== Arabidopsis thaliana LAP3 Leucine aminopeptidase 3, chloroplastic ==

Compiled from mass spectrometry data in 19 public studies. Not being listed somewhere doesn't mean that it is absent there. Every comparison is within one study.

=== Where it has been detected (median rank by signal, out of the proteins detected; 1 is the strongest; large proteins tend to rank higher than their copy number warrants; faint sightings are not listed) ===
- seedling (Arabidopsis thaliana with Actinacidiphila cocklensis)  #570 of 2400 (1 study)
- seedling (Arabidopsis thaliana with Actinacidiphila bryophytorum)  #570 of 2400 (1 study)
- seedling  #1600 of 5400 (9 studies, middle half 1200 to 2300)
- root  #2400 of 7600 (3 studies, 2200 to 2700)
- leaf epidermis (Arabidopsis thaliana with Fusarium graminearum)  #1900 of 3600 (1 study)
- whole plant  #2400 of 4800 (2 studies, 1900 to 2900)
- shoot  #2800 of 6100 (2 studies, 2200 to 3500)
- cell suspension culture  #3200 of 4800 (1 study)

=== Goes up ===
- seedlings of Arabidopsis thaliana Col-0; gun1-101 clpc1 double mutant (20 days) vs wild type (11 days): quantified only in gun1 clpc1 double (n=3)
- seedlings of Arabidopsis thaliana Col-0; 150 mM NaCl for 2 days vs untreated, in Col-0: 1.6× (n=3)
- 15-day-old Arabidopsis thaliana Col-0 seedlings grown on MS agar with 1% sucrose; cycloheximide (24 h) vs no cycloheximide (24 h), wild type: 2.1× (n=5)
- whole Arabidopsis thaliana plants; var1-1 mutant vs wild type, under cold stress at 12 °C: 2.3× (n=3)
- Arabidopsis thaliana Col-0 plants; carbon starvation vs control with carbon: 1.8× (n=4)
- Arabidopsis thaliana plants; carbon starvation vs control with carbon, in atg8 nine-gene mutant: 1.6× (n=4)

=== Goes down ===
- roots of Arabidopsis thaliana seedlings; G. diazotrophicus PAL5 volatiles (21 days) vs no volatiles: quantified only in control (n=3)